LIP5 Protein HOMOLOG OF MAMMALIAN LYST-INTERACTING PROTEIN 5 in Arabidopsis thaliana

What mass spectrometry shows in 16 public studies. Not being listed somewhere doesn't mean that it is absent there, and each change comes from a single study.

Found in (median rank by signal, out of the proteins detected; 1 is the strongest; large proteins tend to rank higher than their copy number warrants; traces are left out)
• cell suspension culture | #2500 of 4800 (1 study)
• root | #3000 of 6200 (2 studies, 2900 to 3200)
• seedling | #3000 of 6000 (6 studies, 720 to 3700)
• whole plant | #3700 of 8500 (2 studies, 3200 to 4200)
• seed | #3600 of 7800 (1 study)
• leaf | #2800 of 4300 (1 study)

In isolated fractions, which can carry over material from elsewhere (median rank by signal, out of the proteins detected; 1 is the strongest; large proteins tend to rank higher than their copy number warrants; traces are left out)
• cell suspension culture, soluble fraction | #1100 of 6000 (1 study)

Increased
• rosette leaves of 7-week-old Arabidopsis thaliana Col-0 plants grown in short days; gnat7 knockout vs wild type: 1.5-fold (n=4)
• seeds of Arabidopsis thaliana accession Cvi-0 vs seeds of Arabidopsis thaliana accession Col-0; Cvi-0 vs Col-0, imbibed seeds, monosomal fraction: 2.2-fold (n=3)
• seeds of Arabidopsis thaliana accession Cvi-0 vs seeds of Arabidopsis thaliana accession Col-0; Cvi-0 vs Col-0, imbibed seeds, polysomal fraction: 2.6-fold (n=3)
• Arabidopsis thaliana plants; nitrogen starvation vs control with nitrogen, in atg7 knockout: 1.8-fold (n=4)
• Arabidopsis thaliana plants; carbon starvation vs control with carbon, in atg8 nine-gene mutant: 1.8-fold (n=4)
• Arabidopsis thaliana plants; nitrogen starvation vs control with nitrogen, in atg8 nine-gene mutant: 1.6-fold (n=4)

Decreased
• whole seedlings of Arabidopsis thaliana Col-0 grown 3 days in the dark; 72 h white light vs 0 h (etiolated): 1.7-fold (n=3)
• whole seedlings of Arabidopsis thaliana Col-0 grown 3 days in the dark; 96 h white light vs 0 h (etiolated): 1.8-fold (n=3)